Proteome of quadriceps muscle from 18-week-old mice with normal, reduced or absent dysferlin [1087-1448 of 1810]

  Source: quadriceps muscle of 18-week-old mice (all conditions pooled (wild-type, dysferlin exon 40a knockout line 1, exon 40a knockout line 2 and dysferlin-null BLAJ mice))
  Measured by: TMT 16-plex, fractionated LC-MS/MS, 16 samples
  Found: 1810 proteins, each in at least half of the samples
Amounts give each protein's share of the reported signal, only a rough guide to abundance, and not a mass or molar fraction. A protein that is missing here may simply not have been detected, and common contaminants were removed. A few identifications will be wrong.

| rank | symbol | protein id | amount (ppm) |
| --- | --- | --- | --- |
| 1087 | Ppp3cb | P48453 | 51 |
| 1088 | Prmt1 | Q9JIF0 | 51 |
| 1089 | Cacybp | Q9CXW3 | 51 |
| 1090 | Fgb | Q8K0E8 | 51 |
| 1091 | Csnk2a1 | Q60737 | 51 |
| 1092 | Pdk4 | O70571 | 51 |
| 1093 | Ddx5 | Q61656 | 50 |
| 1094 | Rnpep | Q8VCT3 | 50 |
| 1095 | Tapt1 | Q4VBD2 | 50 |
| 1096 | Dnajc3 | Q91YW3 | 50 |
| 1097 | Anxa4 | P97429 | 50 |
| 1098 | Maip1 | Q8BHE8 | 49 |
| 1099 | Gvin1 | Q80SU7 | 49 |
| 1100 | Reep5 | Q60870 | 49 |
| 1101 | Hnrnph1/Hnrnph2 | O35737 | 49 |
| 1102 | Ssr1 | Q9CY50 | 49 |
| 1103 | Psma5 | Q9Z2U1 | 49 |
| 1104 | Preb | Q9WUQ2 | 49 |
| 1105 | Mapre3 | Q6PER3 | 49 |
| 1106 | Usp13 | Q5BKP2 | 49 |
| 1107 | Prob1 | A0A087WR45 | 49 |
| 1108 | Mlycd | Q99J39 | 49 |
| 1109 | F13a1 | Q8BH61 | 49 |
| 1110 | Smyd2 | Q8R5A0 | 49 |
| 1111 | 1110002E22Rik | E0CYV9 | 49 |
| 1112 | Mylk | Q6PDN3 | 48 |
| 1113 | Nt5dc3 | Q3UHB1 | 48 |
| 1114 | Dap3 | Q9ER88 | 48 |
| 1115 | Rps26 | P62855 | 48 |
| 1116 | Uchl3/Uchl4 | Q9JKB1 | 48 |
| 1117 | Hyou1 | Q9JKR6 | 48 |
| 1118 | Mmut | P16332 | 47 |
| 1119 | Mob2 | Q8VI63 | 47 |
| 1120 | Eif5b | Q05D44 | 47 |
| 1121 | Bpnt1 | Q9Z0S1 | 47 |
| 1122 | F2 | P19221 | 47 |
| 1123 | Palld | Q9ET54 | 47 |
| 1124 | Magt1 | Q9CQY5 | 47 |
| 1125 | Adk | P55264 | 47 |
| 1126 | Prkca | P20444 | 47 |
| 1127 | Pgam5 | Q8BX10 | 47 |
| 1128 | Tmed9 | Q99KF1 | 46 |
| 1129 | Calm3/Calm2/Calm1 | P0DP28 | 46 |
| 1130 | Mavs | Q8VCF0 | 46 |
| 1131 | Lmod3 | E9QA62 | 46 |
| 1132 | Cops5 | O35864 | 46 |
| 1133 | Eif3h | Q91WK2 | 46 |
| 1134 | Mtx1 | P47802 | 46 |
| 1135 | Sqor | Q9R112 | 46 |
| 1136 | Abcf1 | Q6P542 | 46 |
| 1137 | Rpl29 | P47915 | 46 |
| 1138 | Cul1 | Q9WTX6 | 46 |
| 1139 | Auh | Q9JLZ3 | 46 |
| 1140 | Plin3 | Q9DBG5 | 46 |
| 1141 | Slmap | Q3URD3 | 46 |
| 1142 | Snx2 | Q9CWK8 | 46 |
| 1143 | Tbcb | Q9D1E6 | 46 |
| 1144 | Hnrnpm | Q9D0E1 | 46 |
| 1145 | Mcts1/Mcts2 | Q9DB27 | 45 |
| 1146 | Tmpo | Q61029 | 45 |
| 1147 | Copb1 | Q9JIF7 | 45 |
| 1148 | Ndufb3 | Q9CQZ6 | 45 |
| 1149 | Smc3 | Q9CW03 | 44 |
| 1150 | Pals2 | Q9JLB0 | 44 |
| 1151 | Vps36 | Q91XD6 | 44 |
| 1152 | Acly | Q91V92 | 44 |
| 1153 | Ide | Q9JHR7 | 44 |
| 1154 | Gstk1 | Q9DCM2 | 44 |
| 1155 | Srprb | P47758 | 44 |
| 1156 | Ctbp1/Ctbp2 | O88712 | 44 |
| 1157 | Coro6 | Q920M5 | 44 |
| 1158 | Htra2 | Q9JIY5 | 44 |
| 1159 | Flot1 | O08917 | 43 |
| 1160 | Napa | Q9DB05 | 43 |
| 1161 | Ilk | O55222 | 43 |
| 1162 | Ap2a2 | P17427 | 43 |
| 1163 | Rps23 | P62267 | 43 |
| 1164 | Eif3k | Q9DBZ5 | 43 |
| 1165 | Eif3g | Q9Z1D1 | 43 |
| 1166 | Ufd1 | P70362 | 43 |
| 1167 | Odr4 | Q4PJX1 | 43 |
| 1168 | Lactb | Q9EP89 | 43 |
| 1169 | Aamdc | Q8R0P4 | 43 |
| 1170 | Usp4 | P35123 | 43 |
| 1171 | Emc2 | Q9CRD2 | 43 |
| 1172 | Pon3 | Q62087 | 43 |
| 1173 | Pls3 | Q99K51 | 42 |
| 1174 | Prkcq | Q02111 | 42 |
| 1175 | Acaa1a | Q921H8 | 42 |
| 1176 | Ubxn1 | Q922Y1 | 42 |
| 1177 | Micos10 | Q7TNS2 | 42 |
| 1178 | Hmga1 | P17095 | 42 |
| 1179 | Metap1 | Q8BP48 | 42 |
| 1180 | Napg | Q9CWZ7 | 41 |
| 1181 | Gspt1 | Q8R050 | 41 |
| 1182 | Pank4 | Q80YV4 | 41 |
| 1183 | Mbnl1/Mbnl2 | Q9JKP5 | 41 |
| 1184 | Hspb3 | Q9QZ57 | 41 |
| 1185 | Cfh | P06909 | 41 |
| 1186 | Lzic | Q8K3C3 | 41 |
| 1187 | Coa7 | Q921H9 | 41 |
| 1188 | Cpne3 | Q8BT60 | 41 |
| 1189 | Cap1 | P40124 | 41 |
| 1190 | Psme1 | P97371 | 41 |
| 1191 | Wfs1 | P56695 | 41 |
| 1192 | Gabarap/Gabarapl1 | Q9DCD6 | 41 |
| 1193 | Gmfb | Q9CQI3 | 41 |
| 1194 | Lasp1 | Q61792 | 41 |
| 1195 | Abcf2 | Q99LE6 | 40 |
| 1196 | Snd1 | Q78PY7 | 40 |
| 1197 | Pitrm1 | Q8K411 | 40 |
| 1198 | Rab21 | P35282 | 40 |
| 1199 | Cltb | Q6IRU5 | 40 |
| 1200 | Vmp1 | Q99KU0 | 40 |
| 1201 | Mapre2 | Q8R001 | 40 |
| 1202 | Fkbp1a | P26883 | 40 |
| 1203 | Abcc9 | P70170 | 40 |
| 1204 | Aarsd1 | Q3THG9 | 40 |
| 1205 | Eif1ax | Q8BMJ3 | 40 |
| 1206 | Pacsin2/Pacsin1 | Q9WVE8 | 40 |
| 1207 | Rpl36 | P47964 | 39 |
| 1208 | Mtnd5 | P03921 | 39 |
| 1209 | Usp47 | Q8BY87 | 39 |
| 1210 | Sgcb | P82349 | 39 |
| 1211 | Arhgdib | Q61599 | 39 |
| 1212 | Pdcd5 | P56812 | 39 |
| 1213 | Cat | P24270 | 39 |
| 1214 | Ssr3 | Q9DCF9 | 39 |
| 1215 | Tmem38b | Q9DAV9 | 39 |
| 1216 | Smtnl2 | Q8CI12 | 39 |
| 1217 | Aldh5a1 | Q8BWF0 | 39 |
| 1218 | Chchd2 | Q9D1L0 | 38 |
| 1219 | Cmpk1 | Q9DBP5 | 38 |
| 1220 | Nid2 | O88322 | 38 |
| 1221 | Zmpste24 | Q80W54 | 38 |
| 1222 | Dst | Q91ZU6 | 38 |
| 1223 | Qars1 | Q8BML9 | 38 |
| 1224 | Strn3 | Q9ERG2 | 38 |
| 1225 | Pmpca | Q9DC61 | 38 |
| 1226 | Mtfp1 | Q9CRB8 | 38 |
| 1227 | Erlin2/Erlin1 | Q8BFZ9 | 38 |
| 1228 | Rbmxl1/Rbmx | Q91VM5 | 38 |
| 1229 | Sumo2/Sumo3 | P61957 | 38 |
| 1230 | Prpf19 | Q99KP6 | 38 |
| 1231 | Gphn | Q8BUV3 | 38 |
| 1232 | Arih1 | Q9Z1K5 | 38 |
| 1233 | Pdia4 | P08003 | 37 |
| 1234 | Mdp1 | Q9D967 | 37 |
| 1235 | Fth1 | P09528 | 37 |
| 1236 | Ighg2b | P01867 | 37 |
| 1237 | Phospho1 | Q8R2H9 | 37 |
| 1238 | Sh3bgrl3 | Q91VW3 | 37 |
| 1239 | Abcb7 | Q61102 | 37 |
| 1240 | Ado | Q6PDY2 | 37 |
| 1241 | Nras/Kras | P08556 | 37 |
| 1242 | Gpc1 | Q9QZF2 | 37 |
| 1243 | Mtatp8 | P03930 | 37 |
| 1244 | Txndc5 | Q91W90 | 37 |
| 1245 | Akt2 | Q60823 | 36 |
| 1246 | Aco1 | P28271 | 36 |
| 1247 | Tgfbi | P82198 | 36 |
| 1248 | Thnsl2 | Q80W22 | 36 |
| 1249 | Phlda3 | Q9WV95 | 36 |
| 1250 | Tbrg4 | Q91YM4 | 36 |
| 1251 | Kpnb1 | P70168 | 36 |
| 1252 | Stoml2 | Q99JB2 | 36 |
| 1253 | Stt3a | P46978 | 36 |
| 1254 | Dhrs4 | Q99LB2 | 36 |
| 1255 | Cand1 | Q6ZQ38 | 36 |
| 1256 | Sdr39u1 | Q5M8N4 | 36 |
| 1257 | Ppp2r5a | Q6PD03 | 36 |
| 1258 | Vps29 | Q9QZ88 | 35 |
| 1259 | Clic5 | Q8BXK9 | 35 |
| 1260 | Ube2i | P63280 | 35 |
| 1261 | Mov10l1 | Q99MV5 | 35 |
| 1262 | Arpp19 | P56212 | 35 |
| 1263 | Akr1a1 | Q9JII6 | 35 |
| 1264 | Tma7 | Q8K003 | 35 |
| 1265 | Lsmem2 | A0A571BE98 | 35 |
| 1266 | Bckdhb | Q6P3A8 | 35 |
| 1267 | Naa50 | Q6PGB6 | 35 |
| 1268 | Kcna7 | Q17ST2 | 35 |
| 1269 | Inmt | P40936 | 35 |
| 1270 | Cdnf | Q8CC36 | 35 |
| 1271 | Dnaja1 | P63037 | 35 |
| 1272 | Csrp1 | P97315 | 35 |
| 1273 | Marf1 | Q8BJ34 | 35 |
| 1274 | Atp1b2 | P14231 | 35 |
| 1275 | Pepd | Q11136 | 34 |
| 1276 | Acy1 | Q99JW2 | 34 |
| 1277 | Ranbp2 | Q9ERU9 | 34 |
| 1278 | Ftl1 | P29391 | 34 |
| 1279 | Atp6v1a | P50516 | 34 |
| 1280 | Otub1 | Q7TQI3 | 34 |
| 1281 | Prkag3 | Q8BGM7 | 34 |
| 1282 | Ap2m1 | P84091 | 34 |
| 1283 | Slc12a2 | P55012 | 34 |
| 1284 | Vps25 | Q9CQ80 | 34 |
| 1285 | Fn3k | Q9ER35 | 34 |
| 1286 | Rpl37 | Q9D823 | 34 |
| 1287 | Capg | P24452 | 34 |
| 1288 | Srp72 | F8VQC1 | 34 |
| 1289 | Parp1 | P11103 | 33 |
| 1290 | Pin1 | Q9QUR7 | 33 |
| 1291 | Zc3h15 | Q3TIV5 | 33 |
| 1292 | Cul2 | Q9D4H8 | 33 |
| 1293 | Cpped1 | Q8BFS6 | 33 |
| 1294 | Erh | P84089 | 33 |
| 1295 | Farsa | Q8C0C7 | 33 |
| 1296 | Nploc4 | P60670 | 33 |
| 1297 | Cbfb | Q08024 | 33 |
| 1298 | Vat1 | Q62465 | 33 |
| 1299 | Ndufb9 | Q9CQJ8 | 33 |
| 1300 | Hnrnpa3 | Q8BG05 | 33 |
| 1301 | Mff | Q6PCP5 | 33 |
| 1302 | Eif2a | Q8BJW6 | 33 |
| 1303 | Map2k2 | Q63932 | 33 |
| 1304 | Dnajc11 | Q5U458 | 33 |
| 1305 | Dcun1d2 | Q8BZJ7 | 33 |
| 1306 | Pcyox1 | Q9CQF9 | 32 |
| 1307 | Psmb1 | O09061 | 32 |
| 1308 | Tst | P52196 | 32 |
| 1309 | Get3 | O54984 | 32 |
| 1310 | Usp19 | Q3UJD6 | 32 |
| 1311 | L2hgdh | Q91YP0 | 32 |
| 1312 | Eif4e | P63073 | 32 |
| 1313 | Tmbim6 | Q9D2C7 | 32 |
| 1314 | Cald1 | Q8VCQ8 | 32 |
| 1315 | Ccdc124 | Q9D8X2 | 32 |
| 1316 | Hmox2 | O70252 | 32 |
| 1317 | Isoc2a | P85094 | 32 |
| 1318 | Rmdn1 | Q9DCV4 | 32 |
| 1319 | Fam162a | Q9D6U8 | 32 |
| 1320 | Hikeshi | Q9DD02 | 32 |
| 1321 | Clasp1 | A0A0A6YXZ1 | 32 |
| 1322 | Grpel1 | Q99LP6 | 32 |
| 1323 | Ank3 | G5E8K5 | 32 |
| 1324 | Eml2 | Q7TNG5 | 32 |
| 1325 | Trim54 | Q9ERP3 | 32 |
| 1326 | Dpysl3 | Q62188 | 31 |
| 1327 | Plg | P20918 | 31 |
| 1328 | Elavl1 | P70372 | 31 |
| 1329 | Tsfm | Q9CZR8 | 31 |
| 1330 | Rras | P10833 | 31 |
| 1331 | Hagh | Q99KB8 | 31 |
| 1332 | Tardbp | Q921F2 | 31 |
| 1333 | Kcnq5 | Q9JK45 | 31 |
| 1334 | Crkl | P47941 | 31 |
| 1335 | Prkcsh | O08795 | 31 |
| 1336 | Ranbp1 | P34022 | 31 |
| 1337 | Mtdh | Q80WJ7 | 31 |
| 1338 | G3bp2 | P97379 | 31 |
| 1339 | Nos1 | Q9Z0J4 | 31 |
| 1340 | Khk | P97328 | 31 |
| 1341 | Uqcr10 | Q8R1I1 | 30 |
| 1342 | Srp68 | Q8BMA6 | 30 |
| 1343 | Mtco2 | P00405 | 30 |
| 1344 | Khdrbs1 | Q60749 | 30 |
| 1345 | Rpl38 | Q9JJI8 | 30 |
| 1346 | Ap2s1 | P62743 | 30 |
| 1347 | Dglucy | Q8BH86 | 30 |
| 1348 | Grb2 | Q60631 | 30 |
| 1349 | Msrb3 | Q8BU85 | 30 |
| 1350 | Bckdk | O55028 | 30 |
| 1351 | Copa | Q8CIE6 | 30 |
| 1352 | Echdc1 | Q9D9V3 | 30 |
| 1353 | Mrps9 | Q9D7N3 | 29 |
| 1354 | Dcaf8 | Q8N7N5 | 29 |
| 1355 | Sync | Q9EPM5 | 29 |
| 1356 | Cluh | Q5SW19 | 29 |
| 1357 | Xpnpep1 | Q6P1B1 | 29 |
| 1358 | Cav3 | P51637 | 29 |
| 1359 | Bola2 | Q8BGS2 | 29 |
| 1360 | Tmem233 | D3Z1U7 | 29 |
| 1361 | Ddx3y | Q62095 | 29 |
| 1362 | Nfix | P70257 | 28 |
| 1363 | Lnpk | Q7TQ95 | 28 |
| 1364 | Xdh | Q00519 | 28 |
| 1365 | Neu2 | Q9JMH3 | 28 |
| 1366 | Erc1 | Q99MI1 | 28 |
| 1367 | Lactb2 | Q99KR3 | 28 |
| 1368 | Rps24 | P62849 | 28 |
| 1369 | U2af2 | P26369 | 28 |
| 1370 | Rab12 | P35283 | 28 |
| 1371 | Txnrd2 | Q9JLT4 | 28 |
| 1372 | Ppa2 | Q91VM9 | 28 |
| 1373 | Endog | O08600 | 28 |
| 1374 | Uba6 | Q8C7R4 | 28 |
| 1375 | Scn4a | Q9ER60 | 28 |
| 1376 | Abcb8 | Q9CXJ4 | 28 |
| 1377 | Rac1/Rac2/Rac3 | P63001 | 28 |
| 1378 | Aldoart2 | A6ZI47 | 28 |
| 1379 | Apool | Q78IK4 | 27 |
| 1380 | H6pd | Q8CFX1 | 27 |
| 1381 | Nudc | O35685 | 27 |
| 1382 | Cbr1 | P48758 | 27 |
| 1383 | Bzw1 | Q9CQC6 | 27 |
| 1384 | Cacng6 | Q8VHW3 | 27 |
| 1385 | Lars1 | Q8BMJ2 | 27 |
| 1386 | Rbm3 | O89086 | 27 |
| 1387 | Rpl32/Rpl32-ps | P62911 | 27 |
| 1388 | Purb | O35295 | 27 |
| 1389 | Eloc | P83940 | 27 |
| 1390 | Svs4 | P18419 | 27 |
| 1391 | Prmt5 | Q8CIG8 | 27 |
| 1392 | Ptpa | P58389 | 27 |
| 1393 | Postn | Q62009 | 26 |
| 1394 | Txnl1 | Q8CDN6 | 26 |
| 1395 | Appl1 | Q8K3H0 | 26 |
| 1396 | Eif3e | P60229 | 26 |
| 1397 | Mettl21c | Q8BLU2 | 26 |
| 1398 | Dysf | Q9ESD7 | 26 |
| 1399 | Mt-Cyb | P00158 | 26 |
| 1400 | RTRAF | Q9CQE8 | 26 |
| 1401 | Epdr1 | Q99M71 | 26 |
| 1402 | Slc39a7 | Q31125 | 26 |
| 1403 | Lgalsl | Q8VED9 | 26 |
| 1404 | Pon2 | Q62086 | 26 |
| 1405 | Mtap | Q9CQ65 | 26 |
| 1406 | Inppl1 | Q6P549 | 26 |
| 1407 | Msrb2 | Q78J03 | 26 |
| 1408 | Mrpl1 | Q99N96 | 26 |
| 1409 | Gstz1 | Q9WVL0 | 26 |
| 1410 | Ptges2 | Q8BWM0 | 26 |
| 1411 | Usp24 | B1AY13 | 25 |
| 1412 | Glrx5 | Q80Y14 | 25 |
| 1413 | Gpt | Q8QZR5 | 25 |
| 1414 | Huwe1 | Q7TMY8 | 25 |
| 1415 | Fmo1 | P50285 | 25 |
| 1416 | Tppp | Q7TQD2 | 25 |
| 1417 | Tars2 | Q3UQ84 | 25 |
| 1418 | Vldlr | P98156 | 25 |
| 1419 | Coq5 | Q9CXI0 | 25 |
| 1420 | Sec24a | Q3U2P1 | 25 |
| 1421 | Akap1 | O08715 | 25 |
| 1422 | Anxa1 | P10107 | 25 |
| 1423 | Eps15 | P42567 | 25 |
| 1424 | Slc2a4 | P14142 | 25 |
| 1425 | Arpc1a | Q9R0Q6 | 25 |
| 1426 | Mapk1 | P63085 | 25 |
| 1427 | Septin11 | Q8C1B7 | 25 |
| 1428 | Ppm1b | P36993 | 25 |
| 1429 | Ywhah | P68510 | 25 |
| 1430 | Parva | Q9EPC1 | 24 |
| 1431 | Ciapin1 | Q8WTY4 | 24 |
| 1432 | Erap1 | Q9EQH2 | 24 |
| 1433 | Col4a1 | P02463 | 24 |
| 1434 | Mmab | Q9D273 | 24 |
| 1435 | Mia3 | Q8BI84 | 24 |
| 1436 | Ddah2 | Q99LD8 | 24 |
| 1437 | Flnb | Q80X90 | 24 |
| 1438 | Cops7a | Q9CZ04 | 24 |
| 1439 | Mecp2 | Q9Z2D6 | 24 |
| 1440 | Tmsb10/Tmsb4x | Q6ZWY8 | 23 |
| 1441 | Gcdh | Q60759 | 23 |
| 1442 | Lrrfip1 | Q3UZ39 | 23 |
| 1443 | Cbr4 | Q91VT4 | 23 |
| 1444 | Rpl36a | P83882 | 23 |
| 1445 | Nes | Q6P5H2 | 23 |
| 1446 | Psmd12 | Q9D8W5 | 23 |
| 1447 | Btf3l4 | Q9CQH7 | 23 |
| 1448 | Gls | D3Z7P3 | 23 |